# DnaJ homolog subfamily C member 8 (Dnajc8) in Mus musculus [Q6NZB0] (entries 1 to 189 of 378)

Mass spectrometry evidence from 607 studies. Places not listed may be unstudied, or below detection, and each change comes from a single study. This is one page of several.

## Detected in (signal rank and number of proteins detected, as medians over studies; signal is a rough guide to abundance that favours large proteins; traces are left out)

* naive CD8+ T cells	rank 330 of 4700 (2 studies, 230 to 430)
* CGR8 cells	rank 410 of 6000 (1 study)
* marginal zone B cells	rank 390 of 4900 (1 study)
* splenic marginal zone B cells	rank 390 of 4900 (1 study)
* pluripotent stem cells	rank 470 of 7000 (1 study)
* activated splenocytes	rank 420 of 5000 (1 study)
* B cells	rank 470 of 6000 (3 studies, 420 to 2000)
* inhibitory forebrain neurons	rank 420 of 3800 (1 study)
* Hoxb8-FL cells	rank 370 of 2600 (1 study)
* Paneth cells	rank 500 of 4600 (1 study)
* spleen B cells	rank 570 of 5900 (2 studies, 490 to 660)
* Paneth cells (Mus musculus with Salmonella enterica)	rank 510 of 4600 (1 study)
* T cells	rank 540 of 5100 (4 studies, 410 to 740)
* bone marrow inflammatory monocytes	rank 630 of 6700 (1 study)
* CD4+ T cells	rank 600 of 6100 (9 studies, middle half 490 to 850)
* blood progenitor cells	rank 710 of 8300 (1 study)
* BMA3.1A7 cells	rank 580 of 5500 (1 study)
* femur	rank 620 of 6200 (1 study)
* pancreatic cancer organoids	rank 590 of 5100 (1 study)
* lymph node T cells	rank 720 of 7000 (1 study)
* hepatoma cells	rank 800 of 8600 (1 study)
* intestine	rank 770 of 7600 (3 studies, 660 to 1100)
* liver sinusoidal endothelial cells	rank 730 of 6500 (1 study)
* pelvis	rank 710 of 6100 (1 study)
* orthotopic ovarian tumor	rank 280 of 930 (1 study)
* leukemia stem cells	rank 730 of 6100 (2 studies, 520 to 940)
* CD8+ T cells	rank 760 of 6500 (15 studies, middle half 680 to 930)
* Renca cells	rank 290 of 920 (1 study)
* spermatocytes	rank 800 of 7000 (1 study)
* Pfa1 cells	rank 620 of 4100 (1 study)
* kidney glomerulus	rank 910 of 8800 (1 study)
* forearm bone	rank 780 of 6400 (1 study)
* induced regulatory T cells	rank 610 of 3800 (1 study)
* embryo head	rank 860 of 7400 (1 study)
* B16-F10 cells	rank 860 of 7400 (1 study)
* peritoneal exudate cells	rank 690 of 4700 (1 study)
* pancreatic cancer cells	rank 860 of 7100 (1 study)
* embryonic stem cells	rank 720 of 4900 (26 studies, middle half 550 to 950)
* cortical projection neurons	rank 390 of 1400 (1 study)
* RAW264.7 cells (Mus musculus with Streptococcus suis)	rank 550 of 2800 (1 study)
* neural retina	rank 820 of 6200 (2 studies, 570 to 1100)
* splenic red pulp macrophages	rank 840 of 6400 (1 study)
* bone marrow pro/pre-B cells	rank 680 of 4200 (1 study)
* forebrain	rank 920 of 7600 (1 study)
* activated T cells	rank 510 of 2300 (1 study)
* natural killer cells	rank 720 of 4600 (2 studies, 380 to 1100)
* neural stem cells	rank 680 of 4000 (3 studies, 620 to 1100)
* rod photoreceptors	rank 360 of 1100 (1 study)
* Hoxb8 progenitor cells	rank 760 of 4800 (1 study)
* MEF cells	rank 790 of 5100 (1 study)
* neuroblastoma tumor	rank 1000 of 8200 (2 studies, 820 to 1200)
* hematopoietic stem cells	rank 780 of 4900 (2 studies, 750 to 810)
* mast cells	rank 900 of 6600 (1 study)
* thymus	rank 990 of 7800 (3 studies, 610 to 1700)
* LLC cells	rank 840 of 5500 (1 study)
* lung neutrophils	rank 730 of 4000 (2 studies, 530 to 920)
* AML cells	rank 870 of 5600 (1 study)
* activated B cells	rank 1000 of 7800 (2 studies, 770 to 1300)
* tenocytes	rank 920 of 6200 (1 study)
* Neuro-2a cells	rank 970 of 6900 (3 studies, 970 to 1500)
* spleen	rank 910 of 6100 (13 studies, middle half 600 to 1200)
* neural progenitor cells	rank 570 of 2400 (3 studies, 420 to 1000)
* forebrain excitatory neurons	rank 810 of 4700 (1 study)
* J774A.1 cells	rank 920 of 5900 (1 study)
* pre-B cells	rank 660 of 3000 (2 studies, 400 to 910)
* Ba/F3 cells	rank 840 of 4900 (3 studies, 800 to 850)
* naive CD4+ T cells	rank 580 of 2300 (2 studies, 530 to 630)
* blood basophils	rank 730 of 3700 (1 study)
* spinal cord stem cell cultures	rank 850 of 4900 (1 study)
* preCFU-E bone marrow progenitors	rank 810 of 4400 (1 study)
* hematopoietic progenitor cells	rank 1000 of 6600 (1 study)
* cytotoxic T cells	rank 1000 of 6600 (5 studies, 730 to 1200)
* Th17 cells	rank 850 of 4600 (2 studies, 780 to 910)
* microglia	rank 980 of 6100 (8 studies, middle half 720 to 1700)
* spermatogonia	rank 970 of 5900 (2 studies, 850 to 1100)
* BV-2 cells	rank 990 of 6100 (4 studies, 380 to 1400)
* bone marrow neutrophils	rank 810 of 4000 (3 studies, 590 to 1400)
* ovary	rank 1100 of 6900 (2 studies, 790 to 1300)
* LSK hematopoietic stem and progenitor cells	rank 500 of 1500 (1 study)
* RAW264.7 cells	rank 920 of 5100 (4 studies, 200 to 1400)
* LM3 cells	rank 990 of 5800 (1 study)
* immortalized bone marrow-derived macrophages	rank 860 of 4400 (5 studies, 690 to 2500)
* mammary tumor cells	rank 690 of 2800 (2 studies, 460 to 920)
* Th2 cells	rank 1100 of 7200 (2 studies, 1100 to 1200)
* MutuDC cells	rank 1100 of 6400 (1 study)
* preMegE bone marrow progenitors	rank 860 of 4200 (1 study)
* late 2-cell embryo	rank 970 of 5200 (2 studies, 790 to 1100)
* cone photoreceptors	rank 450 of 1100 (1 study)
* bone marrow	rank 900 of 4400 (4 studies, 830 to 3000)
* peritoneal macrophages	rank 1100 of 6800 (1 study)
* lung tumor	rank 950 of 5000 (2 studies, 620 to 1300)
* C2C12 cells	rank 1200 of 7200 (1 study)
* posterior presomitic mesoderm	rank 1200 of 7400 (1 study)
* gastruloids	rank 980 of 5000 (1 study)
* muscle stem cells	rank 1100 of 5900 (2 studies, 1000 to 1100)
* bone marrow monocytes	rank 900 of 4100 (1 study)
* splenic CD4+ T cells	rank 580 of 1700 (1 study)
* blastocyst	rank 930 of 4300 (4 studies, 600 to 1200)
* cortical cultures	rank 930 of 4200 (1 study)
* lineage-negative bone marrow cells	rank 920 of 4000 (1 study)
* late 1-cell embryo	rank 1000 of 5200 (2 studies, 870 to 1200)
* E0771 cells	rank 1100 of 6000 (1 study)
* left atrium	rank 1100 of 5500 (1 study)
* pancreatic epithelial cells	rank 1100 of 5400 (1 study)
* γδT17 cells	rank 1100 of 6100 (1 study)
* MII oocytes	rank 1100 of 5200 (2 studies, 910 to 1200)
* somites	rank 1300 of 7500 (1 study)
* cortical neurons (Mus musculus with West Nile virus)	rank 1000 of 4800 (1 study)
* glomerular endothelial cells	rank 940 of 4000 (1 study)
* renal proximal tubule cells	rank 680 of 2000 (1 study)
* dentate gyrus granule cell layer	rank 920 of 3700 (1 study)
* peripheral nerve	rank 820 of 2900 (1 study)
* cultured microglia	rank 1300 of 7000 (1 study)
* neocortex	rank 1100 of 5100 (1 study)
* bone marrow-derived dendritic cells (Mus musculus with Murine coronavirus)	rank 780 of 2600 (1 study)
* anterior presomitic mesoderm	rank 1400 of 7500 (1 study)
* diaphragm	rank 1200 of 6100 (1 study)
* fibroblasts	rank 1300 of 6400 (2 studies, 1200 to 1300)
* cortical cultures (Mus musculus with Human alphaherpesvirus 1)	rank 1000 of 4100 (1 study)
* cortical neurons	rank 1300 of 6000 (5 studies, 1000 to 3000)
* CLU177 cells	rank 1000 of 4100 (1 study)
* retinal progenitor cells	rank 1100 of 4700 (1 study)
* bone marrow-derived dendritic cells	rank 880 of 2900 (2 studies, 710 to 1100)
* peritoneal mast cells	rank 1100 of 4700 (1 study)
* NIH-3T3 cells	rank 1100 of 4600 (8 studies, middle half 730 to 1300)
* embryonic cerebral cortex	rank 1300 of 6200 (2 studies, 1200 to 1500)
* lung adenocarcinoma cells	rank 1200 of 5500 (1 study)
* embryonic fibroblasts	rank 1200 of 5300 (24 studies, middle half 1000 to 1400)
* hippocampal CA pyramidal cell layer	rank 1000 of 3800 (1 study)
* mesangial cells	rank 1000 of 3500 (1 study)
* Hoxb8-derived neutrophils	rank 1100 of 3900 (1 study)
* blood myeloid cells	rank 1300 of 6000 (1 study)
* morula	rank 1100 of 4300 (2 studies, 1100 to 1200)
* lung	rank 1300 of 5700 (19 studies, middle half 1100 to 1800)
* head	rank 1300 of 5800 (1 study)
* iKras PDAC cells	rank 1200 of 5100 (1 study)
* spinal cord neural stem cells	rank 1300 of 5400 (1 study)
* ML-1 cells	rank 1500 of 7000 (1 study)
* retina	rank 990 of 3100 (15 studies, middle half 610 to 1100)
* T-cell blasts	rank 1200 of 4100 (1 study)
* fetal liver HSPCs	rank 1100 of 3800 (1 study)
* preosteoclasts	rank 1400 of 5600 (1 study)
* C2C12 myoblasts	rank 750 of 1700 (1 study)
* intestinal organoids	rank 1200 of 4600 (3 studies, 1200 to 1800)
* bone marrow-derived macrophages	rank 1400 of 5600 (10 studies, middle half 1300 to 1600)
* paw skin	rank 1500 of 6900 (2 studies, 1400 to 1700)
* skin fibroblasts	rank 1300 of 5400 (1 study)
* jejunum	rank 1500 of 6700 (2 studies, 1400 to 1600)
* round spermatids	rank 1400 of 6100 (2 studies, 1000 to 1900)
* kidney abscess (Mus musculus with Staphylococcus aureus)	rank 850 of 2100 (1 study)
* cortical GFP-negative cells	rank 1200 of 3900 (2 studies, 1100 to 1200)
* abscess interface (Mus musculus with Staphylococcus aureus)	rank 880 of 2200 (1 study)
* embryo	rank 1400 of 5400 (2 studies, 1100 to 1700)
* colon (Mus musculus with Citrobacter rodentium)	rank 1300 of 4700 (1 study)
* lung fibroblasts	rank 1600 of 7100 (1 study)
* sciatic nerve	rank 1500 of 6400 (5 studies, 1000 to 2600)
* MH22a cells	rank 1500 of 6300 (1 study)
* reticulocytes	rank 870 of 2000 (1 study)
* forepaw	rank 1100 of 3500 (1 study)
* brain endothelial cells	rank 1200 of 3700 (6 studies, 380 to 2400)
* testis	rank 1500 of 5500 (8 studies, middle half 1300 to 1500)
* MPC3 cells	rank 990 of 2500 (1 study)
* cultured hippocampal neurons	rank 1300 of 4400 (1 study)
* colon epithelium (Mus musculus with Citrobacter rodentium)	rank 1600 of 6300 (1 study)
* glomerulus	rank 1400 of 5100 (4 studies, 880 to 3300)
* Y1 cells	rank 1200 of 3400 (1 study)
* lens	rank 1100 of 3100 (2 studies, 920 to 1300)
* skin	rank 1500 of 5500 (2 studies, 1400 to 1600)
* B16 cells	rank 1500 of 5600 (1 study)
* GT1-7 cells	rank 1300 of 3700 (1 study)
* alveolar type 2 cells	rank 1300 of 3700 (1 study)
* tail tendon	rank 1000 of 2300 (1 study)
* monocytic MDSCs	rank 910 of 1900 (1 study)
* cortex	rank 1400 of 4600 (2 studies, 1200 to 1700)
* spleen T cells	rank 1200 of 3300 (1 study)
* cornea	rank 720 of 1100 (1 study)
* stomach	rank 1900 of 7700 (3 studies, 1400 to 4600)
* colon	rank 1400 of 3900 (9 studies, middle half 1200 to 2100)
* mIMCD-3 cells	rank 1600 of 5100 (2 studies, 1500 to 1600)
* cerebellum	rank 1700 of 5500 (9 studies, middle half 1400 to 2000)
* calvaria	rank 1500 of 4600 (1 study)
* N9 microglia	rank 1800 of 6300 (1 study)
* gonadal white adipocytes	rank 2000 of 7600 (1 study)
* CT26 cells	rank 1000 of 2100 (1 study)
* immortalized macrophages	rank 1600 of 4900 (1 study)
* synovial fluid	rank 1000 of 2000 (1 study)
* dorsal root ganglion macrophages	rank 990 of 1900 (1 study)
* NSC-34 cells	rank 1800 of 6300 (1 study)
* adipose tissue	rank 1900 of 6500 (1 study)